**Human TIME endothelial cells: anti-gH immunoprecipitates after binding of HCMV gO249 mutant versus wild-type gO virions**

Human cytomegalovirus gO is part of the gHgLgO envelope complex, which binds PDGFRα and also has a second role in infection that does not depend on that receptor. The gO249 mutant replaces the basic residues of the cluster RKLKRK (positions 249–254) with alanines, giving AALAAA. The study found that this mutation abolishes gHgLgO binding to heparan sulfate proteoglycans and most virion infectivity. This makes gHgLgO a main player in tethering virions to cells, challenging the textbook view that gB and gMgN complexes do this. Virions with mutant or wild-type gO, both lacking the pentameric complex, were bound on ice to PDGFRα-negative TIME microvascular endothelial cells. Cell-virion lysates were then immunoprecipitated with an anti-gH antibody.

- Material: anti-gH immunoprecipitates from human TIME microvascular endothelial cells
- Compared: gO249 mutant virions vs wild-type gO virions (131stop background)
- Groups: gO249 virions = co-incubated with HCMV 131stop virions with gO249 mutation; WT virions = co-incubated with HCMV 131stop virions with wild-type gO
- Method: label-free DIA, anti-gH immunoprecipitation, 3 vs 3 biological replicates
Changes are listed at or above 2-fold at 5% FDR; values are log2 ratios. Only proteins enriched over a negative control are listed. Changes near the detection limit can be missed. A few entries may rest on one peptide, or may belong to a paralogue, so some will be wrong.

Of 421 proteins tested, none was higher and 18 lower in “gO249 virions” than in “WT virions”.

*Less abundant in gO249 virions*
Gene	Protein name	Log2 fold change
HADHA	Trifunctional enzyme subunit alpha, mitochondrial	-3.7
SQSTM1	Sequestosome-1	-2.8
SLC25A3	Solute carrier family 25 member 3	-2.4
S100A6	Protein S100-A6	-1.9
CAV1	Caveolin-1	-1.6

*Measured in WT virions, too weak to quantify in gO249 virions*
Gene	Name	Replicates detected
SDC4	Syndecan-4	3/3
SDC1	Syndecan-1	3/3
VAMP3	Vesicle-associated membrane protein 3	3/3
LMF2	Lipase maturation factor 2	3/3
TGFBR3	Transforming growth factor beta receptor type 3	3/3
EXOC4	Exocyst complex component 4	3/3
GPX8	Probable glutathione peroxidase 8	3/3
EXOC3	Exocyst complex component 3	3/3
EXOC1	Exocyst complex component 1	3/3
OSBPL8	Oxysterol-binding protein-related protein 8	3/3
NRP1	Neuropilin-1	3/3
SEC61A1	Protein transport protein Sec61 subunit alpha isoform 1	3/3
TECR	Very-long-chain enoyl-CoA reductase	3/3

With the mutant, less of several cell-surface heparan sulfate proteoglycans is recovered, namely syndecan-1, syndecan-4 and betaglycan (TGFBR3), along with neuropilin-1 and exocyst components. The mutated basic stretch looks like a typical heparan sulfate-binding motif. Because the mutation reduces attachment of whole virions to cells, these decreases partly reflect less bound virus overall, not only the loss of individual binding partners.